Drosophila melanogaster Usp39 – Ubiquitin carboxyl-terminal hydrolase 39

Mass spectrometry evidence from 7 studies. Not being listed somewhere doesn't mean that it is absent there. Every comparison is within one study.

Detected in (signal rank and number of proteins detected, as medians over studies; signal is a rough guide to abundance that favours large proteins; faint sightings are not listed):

• S2R+ cells [#1300 of 4200 (1 study)]
• prepupa [#3300 of 6900 (1 study)]
• head [#3300 of 5800 (2 studies, 3100 to 3600)]
• larva [#3400 of 5100 (2 studies, 3200 to 3600)]

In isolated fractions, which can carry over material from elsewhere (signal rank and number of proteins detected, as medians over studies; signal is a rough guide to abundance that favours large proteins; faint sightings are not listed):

• Kc167 cells, nucleus [#290 of 3600 (1 study)]
• embryo, nucleus [#590 of 3600 (1 study)]

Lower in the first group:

• whole third instar Drosophila melanogaster larvae | heterozygous tim14 mutation vs mtDNA mutator alone | 1.7× (n=4)